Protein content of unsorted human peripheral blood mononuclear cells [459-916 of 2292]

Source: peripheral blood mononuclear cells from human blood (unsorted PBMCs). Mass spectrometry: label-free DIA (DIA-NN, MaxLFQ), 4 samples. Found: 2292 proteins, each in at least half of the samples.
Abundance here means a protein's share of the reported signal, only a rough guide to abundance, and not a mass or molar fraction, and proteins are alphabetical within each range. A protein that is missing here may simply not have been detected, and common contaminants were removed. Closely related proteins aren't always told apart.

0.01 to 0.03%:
{"gene": "ABHD14B", "accession": "Q96IU4"}
{"gene": "ABI3", "accession": "Q9P2A4"}
{"gene": "ACADM", "accession": "P11310"}
{"gene": "ACAT1", "accession": "P24752"}
{"gene": "ACOT9", "accession": "Q9Y305"}
{"gene": "ACTG2", "accession": "P63267"}
{"gene": "ACTL6A", "accession": "O96019"}
{"gene": "ACTR1A", "accession": "P61163"}
{"gene": "ADAR", "accession": "P55265"}
{"gene": "ADD1", "accession": "P35611"}
{"gene": "ADD3", "accession": "Q9UEY8"}
{"gene": "ADH5", "accession": "P11766"}
{"gene": "ADPGK", "accession": "Q9BRR6"}
{"gene": "ADRM1", "accession": "Q16186"}
{"gene": "ADSS2", "accession": "P30520"}
{"gene": "AHSA1", "accession": "O95433"}
{"gene": "AIFM1", "accession": "O95831"}
{"gene": "AKR1B1", "accession": "P15121"}
{"gene": "AKR7A2", "accession": "O43488"}
{"gene": "ALDH16A1", "accession": "Q8IZ83"}
{"gene": "ALDH2", "accession": "P05091"}
{"gene": "ALDOC", "accession": "P09972"}
{"gene": "ALYREF", "accession": "Q86V81"}
{"gene": "ANP32E", "accession": "Q9BTT0"}
{"gene": "ANXA4", "accession": "P09525"}
{"gene": "ANXA7", "accession": "P20073"}
{"gene": "AP1B1", "accession": "Q10567"}
{"gene": "AP2A1", "accession": "O95782"}
{"gene": "AP2B1", "accession": "P63010"}
{"gene": "API5", "accession": "Q9BZZ5"}
{"gene": "APOBR", "accession": "Q0VD83"}
{"gene": "APRT", "accession": "P07741"}
{"gene": "ARAP1", "accession": "Q96P48"}
{"gene": "ARCN1", "accession": "P48444"}
{"gene": "ARF5", "accession": "P84085"}
{"gene": "ARG1", "accession": "P05089"}
{"gene": "ARHGAP1", "accession": "Q07960"}
{"gene": "ARHGAP25", "accession": "P42331"}
{"gene": "ARHGAP30", "accession": "Q7Z6I6"}
{"gene": "ARHGAP45", "accession": "Q92619"}
{"gene": "ARHGEF1", "accession": "Q92888"}
{"gene": "ARL8B", "accession": "Q9NVJ2"}
{"gene": "ARPC3", "accession": "O15145"}
{"gene": "ARRB1", "accession": "P49407"}
{"gene": "ASAH1", "accession": "Q13510"}
{"gene": "ATG3", "accession": "Q9NT62"}
{"gene": "ATIC", "accession": "P31939"}
{"gene": "ATP1A1", "accession": "P05023"}
{"gene": "ATP2A2", "accession": "P16615"}
{"gene": "ATP2A3", "accession": "Q93084"}
{"gene": "ATP5PB", "accession": "P24539"}
{"gene": "ATP6V1E1", "accession": "P36543"}
{"gene": "AZU1", "accession": "P20160"}
{"gene": "B2M", "accession": "P61769"}
{"gene": "BAX", "accession": "Q07812"}
{"gene": "BLMH", "accession": "Q13867"}
{"gene": "BLVRA", "accession": "P53004"}
{"gene": "BSG", "accession": "P35613"}
{"gene": "BUB3", "accession": "O43684"}
{"gene": "C1QBP", "accession": "Q07021"}
{"gene": "CA2", "accession": "P00918"}
{"gene": "CAB39", "accession": "Q9Y376"}
{"gene": "CACYBP", "accession": "Q9HB71"}
{"gene": "CALM1/CALM2/CALM3", "accession": "P0DP23"}
{"gene": "CAND1", "accession": "Q86VP6"}
{"gene": "CAPN2", "accession": "P17655"}
{"gene": "CAPZA2", "accession": "P47755"}
{"gene": "CASP1", "accession": "P29466"}
{"gene": "CAST", "accession": "P20810"}
{"gene": "CAVIN2", "accession": "O95810"}
{"gene": "CBR3", "accession": "O75828"}
{"gene": "CBX1", "accession": "P83916"}
{"gene": "CBX3", "accession": "Q13185"}
{"gene": "CBX5", "accession": "P45973"}
{"gene": "CCAR2", "accession": "Q8N163"}
{"gene": "CCT3", "accession": "P49368"}
{"gene": "CCT6A", "accession": "P40227"}
{"gene": "CD14", "accession": "P08571"}
{"gene": "CD3E", "accession": "P07766"}
{"gene": "CD44", "accession": "P16070"}
{"gene": "CD47", "accession": "Q08722"}
{"gene": "CD5", "accession": "P06127"}
{"gene": "CD63", "accession": "P08962"}
{"gene": "CHMP4B", "accession": "Q9H444"}
{"gene": "CKM", "accession": "P06732"}
{"gene": "CLC", "accession": "Q05315"}
{"gene": "COL2A1", "accession": "P02458"}
{"gene": "COL3A1", "accession": "P02461"}
{"gene": "COPA", "accession": "P53621"}
{"gene": "COPB2", "accession": "P35606"}
{"gene": "COPS2", "accession": "P61201"}
{"gene": "CORO7", "accession": "P57737"}
{"gene": "CPNE1", "accession": "Q99829"}
{"gene": "CPPED1", "accession": "Q9BRF8"}
{"gene": "CPSF6", "accession": "Q16630"}
{"gene": "CPT1A", "accession": "P50416"}
{"gene": "CRLF3", "accession": "Q8IUI8"}
{"gene": "CRYZ", "accession": "Q08257"}
{"gene": "CSE1L", "accession": "P55060"}
{"gene": "CSK", "accession": "P41240"}
{"gene": "CSRP1", "accession": "P21291"}
{"gene": "CTBP1", "accession": "Q13363"}
{"gene": "CTSC", "accession": "P53634"}
{"gene": "CYB5B", "accession": "O43169"}
{"gene": "CYBB", "accession": "P04839"}
{"gene": "CYFIP2", "accession": "Q96F07"}
{"gene": "DARS1", "accession": "P14868"}
{"gene": "DDB1", "accession": "Q16531"}
{"gene": "DDX1", "accession": "Q92499"}
{"gene": "DEK", "accession": "P35659"}
{"gene": "DENR", "accession": "O43583"}
{"gene": "DHRS7", "accession": "Q9Y394"}
{"gene": "DIAPH1", "accession": "O60610"}
{"gene": "DLAT", "accession": "P10515"}
{"gene": "DLD", "accession": "P09622"}
{"gene": "DLST", "accession": "P36957"}
{"gene": "DNAJA1", "accession": "P31689"}
{"gene": "DNAJA2", "accession": "O60884"}
{"gene": "DNAJC8", "accession": "O75937"}
{"gene": "DNM2", "accession": "P50570"}
{"gene": "DOCK2", "accession": "Q92608"}
{"gene": "DOK2", "accession": "O60496"}
{"gene": "DPP3", "accession": "Q9NY33"}
{"gene": "DPP7", "accession": "Q9UHL4"}
{"gene": "DYNC1H1", "accession": "Q14204"}
{"gene": "DYNC1LI1", "accession": "Q9Y6G9"}
{"gene": "ECH1", "accession": "Q13011"}
{"gene": "ECHS1", "accession": "P30084"}
{"gene": "EEF1B2", "accession": "P24534"}
{"gene": "EFTUD2", "accession": "Q15029"}
{"gene": "EIF3B", "accession": "P55884"}
{"gene": "EIF3D", "accession": "O15371"}
{"gene": "EIF3E", "accession": "P60228"}
{"gene": "EIF3F", "accession": "O00303"}
{"gene": "EIF3H", "accession": "O15372"}
{"gene": "EIF3I", "accession": "Q13347"}
{"gene": "EIF3J", "accession": "O75822"}
{"gene": "EIF3K", "accession": "Q9UBQ5"}
{"gene": "EIF3L", "accession": "Q9Y262"}
{"gene": "EIF4A2", "accession": "Q14240"}
{"gene": "EIF4E", "accession": "P06730"}
{"gene": "EIF4H", "accession": "Q15056"}
{"gene": "ELAVL1", "accession": "Q15717"}
{"gene": "EMD", "accession": "P50402"}
{"gene": "EPRS1", "accession": "P07814"}
{"gene": "ERAP1", "accession": "Q9NZ08"}
{"gene": "ERO1A", "accession": "Q96HE7"}
{"gene": "ERP44", "accession": "Q9BS26"}
{"gene": "ESYT1", "accession": "Q9BSJ8"}
{"gene": "F13A1", "accession": "P00488"}
{"gene": "FAM98B", "accession": "Q52LJ0"}
{"gene": "FARSA", "accession": "Q9Y285"}
{"gene": "FBP1", "accession": "P09467"}
{"gene": "FDPS", "accession": "P14324"}
{"gene": "FKBP3", "accession": "Q00688"}
{"gene": "FKBP5", "accession": "Q13451"}
{"gene": "FLII", "accession": "Q13045"}
{"gene": "FNBP1", "accession": "Q96RU3"}
{"gene": "FYB1", "accession": "O15117"}
{"gene": "GBP1", "accession": "P32455"}
{"gene": "GCA", "accession": "P28676"}
{"gene": "GDI1", "accession": "P31150"}
{"gene": "GFUS", "accession": "Q13630"}
{"gene": "GIMAP4", "accession": "Q9NUV9"}
{"gene": "GLOD4", "accession": "Q9HC38"}
{"gene": "GMFG", "accession": "O60234"}
{"gene": "GMPPB", "accession": "Q9Y5P6"}
{"gene": "GNA13", "accession": "Q14344"}
{"gene": "GORASP2", "accession": "Q9H8Y8"}
{"gene": "GOT2", "accession": "P00505"}
{"gene": "GPX1", "accession": "P07203"}
{"gene": "GPX4", "accession": "P36969"}
{"gene": "GRAP2", "accession": "O75791"}
{"gene": "GZMH", "accession": "P20718"}
{"gene": "H1-0", "accession": "P07305"}
{"gene": "HARS1", "accession": "P12081"}
{"gene": "HCFC1", "accession": "P51610"}
{"gene": "HCK", "accession": "P08631"}
{"gene": "HDAC1", "accession": "Q13547"}
{"gene": "HEBP2", "accession": "Q9Y5Z4"}
{"gene": "HGFAC", "accession": "Q04756"}
{"gene": "HK3", "accession": "P52790"}
{"gene": "HLA-DRB1", "accession": "P01911"}
{"gene": "HNRNPH2", "accession": "P55795"}
{"gene": "HNRNPH3", "accession": "P31942"}
{"gene": "HNRNPR", "accession": "O43390"}
{"gene": "HNRNPUL1", "accession": "Q9BUJ2"}
{"gene": "HSD17B10", "accession": "Q99714"}
{"gene": "HSDL2", "accession": "Q6YN16"}
{"gene": "HSPA4", "accession": "P34932"}
{"gene": "HYOU1", "accession": "Q9Y4L1"}
{"gene": "IAH1", "accession": "Q2TAA2"}
{"gene": "ICAM3", "accession": "P32942"}
{"gene": "IDH3A", "accession": "P50213"}
{"gene": "IDH3B", "accession": "O43837"}
{"gene": "ILF2", "accession": "Q12905"}
{"gene": "IMMT", "accession": "Q16891"}
{"gene": "IMPA1", "accession": "P29218"}
{"gene": "IMPDH2", "accession": "P12268"}
{"gene": "INPP5D", "accession": "Q92835"}
{"gene": "IQGAP2", "accession": "Q13576"}
{"gene": "IST1", "accession": "P53990"}
{"gene": "ITGA2B", "accession": "P08514"}
{"gene": "ITGAL", "accession": "P20701"}
{"gene": "ITGB3", "accession": "P05106"}
{"gene": "KHSRP", "accession": "Q92945"}
{"gene": "KIF5B", "accession": "P33176"}
{"gene": "LAIR1", "accession": "Q6GTX8"}
{"gene": "LAMTOR1", "accession": "Q6IAA8"}
{"gene": "LANCL1", "accession": "O43813"}
{"gene": "LAP3", "accession": "P28838"}
{"gene": "LCK", "accession": "P06239"}
{"gene": "LGALS7", "accession": "P47929"}
{"gene": "LMAN2", "accession": "Q12907"}
{"gene": "LMNA", "accession": "P02545"}
{"gene": "LRPPRC", "accession": "P42704"}
{"gene": "LRRFIP1", "accession": "Q32MZ4"}
{"gene": "LSM8", "accession": "O95777"}
{"gene": "LUC7L2", "accession": "Q9Y383"}
{"gene": "LYPLA1", "accession": "O75608"}
{"gene": "M6PR", "accession": "P20645"}
{"gene": "MACF1", "accession": "Q9UPN3"}
{"gene": "MAP2K1", "accession": "Q02750"}
{"gene": "MAP4", "accession": "P27816"}
{"gene": "MAPK1", "accession": "P28482"}
{"gene": "MAPRE1", "accession": "Q15691"}
{"gene": "MARCKS", "accession": "P29966"}
{"gene": "MATR3", "accession": "P43243"}
{"gene": "MBOAT7", "accession": "Q96N66"}
{"gene": "MCMBP", "accession": "Q9BTE3"}
{"gene": "ME2", "accession": "P23368"}
{"gene": "MTA2", "accession": "O94776"}
{"gene": "MTDH", "accession": "Q86UE4"}
{"gene": "MTHFD1", "accession": "P11586"}
{"gene": "MTPN", "accession": "P58546"}
{"gene": "MYH4", "accession": "Q9Y623"}
{"gene": "MYO1F", "accession": "O00160"}
{"gene": "NAGK", "accession": "Q9UJ70"}
{"gene": "NAP1L1", "accession": "P55209"}
{"gene": "NAPA", "accession": "P54920"}
{"gene": "NAPRT", "accession": "Q6XQN6"}
{"gene": "NARS1", "accession": "O43776"}
{"gene": "NCF1B/NCF1", "accession": "A6NI72"}
{"gene": "NDUFA12", "accession": "Q9UI09"}
{"gene": "NDUFS1", "accession": "P28331"}
{"gene": "NDUFS7", "accession": "O75251"}
{"gene": "NFATC2", "accession": "Q13469"}
{"gene": "NME3", "accession": "Q13232"}
{"gene": "NNT", "accession": "Q13423"}
{"gene": "NOL10", "accession": "Q9BSC4"}
{"gene": "NOP56", "accession": "O00567"}
{"gene": "NPEPPS", "accession": "P55786"}
{"gene": "NSF", "accession": "P46459"}
{"gene": "NSFL1C", "accession": "Q9UNZ2"}
{"gene": "NUCB1", "accession": "Q02818"}
{"gene": "NUCKS1", "accession": "Q9H1E3"}
{"gene": "NUDC", "accession": "Q9Y266"}
{"gene": "NUMA1", "accession": "Q14980"}
{"gene": "NUP210", "accession": "Q8TEM1"}
{"gene": "NUP50", "accession": "Q9UKX7"}
{"gene": "OGDH", "accession": "Q02218"}
{"gene": "OGFR", "accession": "Q9NZT2"}
{"gene": "OPA1", "accession": "O60313"}
{"gene": "OSGEP", "accession": "Q9NPF4"}
{"gene": "OSTF1", "accession": "Q92882"}
{"gene": "OTUB1", "accession": "Q96FW1"}
{"gene": "PACS1", "accession": "Q6VY07"}
{"gene": "PACSIN2", "accession": "Q9UNF0"}
{"gene": "PADI4", "accession": "Q9UM07"}
{"gene": "PAFAH1B1", "accession": "P43034"}
{"gene": "PAFAH1B3", "accession": "Q15102"}
{"gene": "PAK2", "accession": "Q13177"}
{"gene": "PARVG", "accession": "Q9HBI0"}
{"gene": "PCMT1", "accession": "P22061"}
{"gene": "PCNA", "accession": "P12004"}
{"gene": "PDAP1", "accession": "Q13442"}
{"gene": "PDCD10", "accession": "Q9BUL8"}
{"gene": "PDCD6IP", "accession": "Q8WUM4"}
{"gene": "PDHA1", "accession": "P08559"}
{"gene": "PDHB", "accession": "P11177"}
{"gene": "PDLIM1", "accession": "O00151"}
{"gene": "PECAM1", "accession": "P16284"}
{"gene": "PGLS", "accession": "O95336"}
{"gene": "PGM1", "accession": "P36871"}
{"gene": "PIK3CD", "accession": "O00329"}
{"gene": "PKP1", "accession": "Q13835"}
{"gene": "PLBD1", "accession": "Q6P4A8"}
{"gene": "PLIN3", "accession": "O60664"}
{"gene": "POF1B", "accession": "Q8WVV4"}
{"gene": "POSTN", "accession": "Q15063"}
{"gene": "PPA2", "accession": "Q9H2U2"}
{"gene": "PPM1F", "accession": "P49593"}
{"gene": "PPP1CB", "accession": "P62140"}
{"gene": "PPP1R18", "accession": "Q6NYC8"}
{"gene": "PPP2R1A", "accession": "P30153"}
{"gene": "PPP3CA", "accession": "Q08209"}
{"gene": "PPP6R1", "accession": "Q9UPN7"}
{"gene": "PRAM1", "accession": "Q96QH2"}
{"gene": "PRDX6", "accession": "P30041"}
{"gene": "PREP", "accession": "P48147"}
{"gene": "PRKAR1A", "accession": "P10644"}
{"gene": "PRKCD", "accession": "Q05655"}
{"gene": "PRKCSH", "accession": "P14314"}
{"gene": "PRPF8", "accession": "Q6P2Q9"}
{"gene": "PRPSAP2", "accession": "O60256"}
{"gene": "PSIP1", "accession": "O75475"}
{"gene": "PSMA2", "accession": "P25787"}
{"gene": "PSMA3", "accession": "P25788"}
{"gene": "PSMB2", "accession": "P49721"}
{"gene": "PSMB3", "accession": "P49720"}
{"gene": "PSMB8", "accession": "P28062"}
{"gene": "PSMC1", "accession": "P62191"}
{"gene": "PSMC2", "accession": "P35998"}
{"gene": "PSMC4", "accession": "P43686"}
{"gene": "PSMC5", "accession": "P62195"}
{"gene": "PSMC6", "accession": "P62333"}
{"gene": "PSMD13", "accession": "Q9UNM6"}
{"gene": "PSMD3", "accession": "O43242"}
{"gene": "PSMD4", "accession": "P55036"}
{"gene": "PSMD7", "accession": "P51665"}
{"gene": "PTK2B", "accession": "Q14289"}
{"gene": "PTPA", "accession": "Q15257"}
{"gene": "PYCARD", "accession": "Q9ULZ3"}
{"gene": "PYGB", "accession": "P11216"}
{"gene": "PYM1", "accession": "Q9BRP8"}
{"gene": "RAB10", "accession": "P61026"}
{"gene": "RAB14", "accession": "P61106"}
{"gene": "RAB27A", "accession": "P51159"}
{"gene": "RAB2A", "accession": "P61019"}
{"gene": "RAB5B", "accession": "P61020"}
{"gene": "RAB6A", "accession": "P20340"}
{"gene": "RAD23B", "accession": "P54727"}
{"gene": "RANBP1", "accession": "P43487"}
{"gene": "RAP2B", "accession": "P61225"}
{"gene": "RARS1", "accession": "P54136"}
{"gene": "RBBP4", "accession": "Q09028"}
{"gene": "RBM12", "accession": "Q9NTZ6"}
{"gene": "RBM14", "accession": "Q96PK6"}
{"gene": "RBM39", "accession": "Q14498"}
{"gene": "RBM8A", "accession": "Q9Y5S9"}
{"gene": "RCN3", "accession": "Q96D15"}
{"gene": "RCSD1", "accession": "Q6JBY9"}
{"gene": "RECQL", "accession": "P46063"}
{"gene": "RPA1", "accession": "P27694"}
{"gene": "RPA2", "accession": "P15927"}
{"gene": "RPL12", "accession": "P30050"}
{"gene": "RPL21", "accession": "P46778"}
{"gene": "RPL27A", "accession": "P46776"}
{"gene": "RPL32", "accession": "P62910"}
{"gene": "RPL34", "accession": "P49207"}
{"gene": "RPL36AL", "accession": "Q969Q0"}
{"gene": "RPLP2", "accession": "P05387"}
{"gene": "RPN1", "accession": "P04843"}
{"gene": "RPN2", "accession": "P04844"}
{"gene": "RPS12", "accession": "P25398"}
{"gene": "RPS15A", "accession": "P62244"}
{"gene": "RPS16", "accession": "P62249"}
{"gene": "RPS19", "accession": "P39019"}
{"gene": "RPS25", "accession": "P62851"}
{"gene": "RPS26", "accession": "P62854"}
{"gene": "RPS27", "accession": "P42677"}
{"gene": "RPS5", "accession": "P46782"}
{"gene": "RPS6KA3", "accession": "P51812"}
{"gene": "RUVBL1", "accession": "Q9Y265"}
{"gene": "RUVBL2", "accession": "Q9Y230"}
{"gene": "S100A11", "accession": "P31949"}
{"gene": "SARS1", "accession": "P49591"}
{"gene": "SASH3", "accession": "O75995"}
{"gene": "SBF1", "accession": "O95248"}
{"gene": "SEC22B", "accession": "O75396"}
{"gene": "SEC61A1", "accession": "P61619"}
{"gene": "SEC61B", "accession": "P60468"}
{"gene": "SEPHS1", "accession": "P49903"}
{"gene": "SEPTIN1", "accession": "Q8WYJ6"}
{"gene": "SERBP1", "accession": "Q8NC51"}
{"gene": "SERPINB6", "accession": "P35237"}
{"gene": "SERPINB8", "accession": "P50452"}
{"gene": "SF3A1", "accession": "Q15459"}
{"gene": "SF3A3", "accession": "Q12874"}
{"gene": "SF3B1", "accession": "O75533"}
{"gene": "SF3B2", "accession": "Q13435"}
{"gene": "SH3BGRL", "accession": "O75368"}
{"gene": "SH3BP1", "accession": "Q9Y3L3"}
{"gene": "SH3KBP1", "accession": "Q96B97"}
{"gene": "SHMT2", "accession": "P34897"}
{"gene": "SKAP1", "accession": "Q86WV1"}
{"gene": "SLC25A24", "accession": "Q6NUK1"}
{"gene": "SMC3", "accession": "Q9UQE7"}
{"gene": "SMU1", "accession": "Q2TAY7"}
{"gene": "SNRNP70", "accession": "P08621"}
{"gene": "SNRPA", "accession": "P09012"}
{"gene": "SNRPA1", "accession": "P09661"}
{"gene": "SNRPD3", "accession": "P62318"}
{"gene": "SNX2", "accession": "O60749"}
{"gene": "SOD2", "accession": "P04179"}
{"gene": "SPCS2", "accession": "Q15005"}
{"gene": "SPCS3", "accession": "P61009"}
{"gene": "SPN", "accession": "P16150"}
{"gene": "SRI", "accession": "P30626"}
{"gene": "SRRM2", "accession": "Q9UQ35"}
{"gene": "SRSF7", "accession": "Q16629"}
{"gene": "STK10", "accession": "O94804"}
{"gene": "STK26", "accession": "Q9P289"}
{"gene": "STK4", "accession": "Q13043"}
{"gene": "STX7", "accession": "O15400"}
{"gene": "STXBP2", "accession": "Q15833"}
{"gene": "SUCLG2", "accession": "Q96I99"}
{"gene": "SUMO1", "accession": "P63165"}
{"gene": "SUN2", "accession": "Q9UH99"}
{"gene": "TAP1", "accession": "Q03518"}
{"gene": "TAPBP", "accession": "O15533"}
{"gene": "TARDBP", "accession": "Q13148"}
{"gene": "TARS1", "accession": "P26639"}
{"gene": "TBCB", "accession": "Q99426"}
{"gene": "TFAM", "accession": "Q00059"}
{"gene": "THRAP3", "accession": "Q9Y2W1"}
{"gene": "THUMPD1", "accession": "Q9NXG2"}
{"gene": "TKFC", "accession": "Q3LXA3"}
{"gene": "TMA7", "accession": "Q9Y2S6"}
{"gene": "TMED2", "accession": "Q15363"}
{"gene": "TMEM109", "accession": "Q9BVC6"}
{"gene": "TMEM43", "accession": "Q9BTV4"}
{"gene": "TMOD3", "accession": "Q9NYL9"}
{"gene": "TMX1", "accession": "Q9H3N1"}
{"gene": "TNPO1", "accession": "Q92973"}
{"gene": "TPT1", "accession": "P13693"}
{"gene": "TRA2B", "accession": "P62995"}
{"gene": "TRAF3IP3", "accession": "Q9Y228"}
{"gene": "TSN", "accession": "Q15631"}
{"gene": "TSPO", "accession": "P30536"}
{"gene": "TTLL12", "accession": "Q14166"}
{"gene": "TUBB1", "accession": "Q9H4B7"}
{"gene": "TWF2", "accession": "Q6IBS0"}
{"gene": "TXNL1", "accession": "O43396"}
{"gene": "TXNRD1", "accession": "Q16881"}
{"gene": "UBA2", "accession": "Q9UBT2"}
{"gene": "UBE2I", "accession": "P63279"}
{"gene": "UBE2L3", "accession": "P68036"}
{"gene": "UBE2N", "accession": "P61088"}
{"gene": "UBE2V1", "accession": "Q13404"}
{"gene": "UBTF", "accession": "P17480"}
{"gene": "UGGT1", "accession": "Q9NYU2"}
{"gene": "UGP2", "accession": "Q16851"}
{"gene": "UPF1", "accession": "Q92900"}
{"gene": "UQCRC1", "accession": "P31930"}
{"gene": "USP14", "accession": "P54578"}
{"gene": "USP5", "accession": "P45974"}
{"gene": "VAMP8", "accession": "Q9BV40"}
{"gene": "VAPA", "accession": "Q9P0L0"}
{"gene": "VDAC3", "accession": "Q9Y277"}
{"gene": "VPS26A", "accession": "O75436"}
{"gene": "VPS29", "accession": "Q9UBQ0"}
{"gene": "WDR82", "accession": "Q6UXN9"}
{"gene": "WIPF1", "accession": "O43516"}
{"gene": "YARS1", "accession": "P54577"}
{"gene": "ZAP70", "accession": "P43403"}
{"gene": "ZNF207", "accession": "O43670"}
{"gene": "ZNF512", "accession": "Q96ME7"}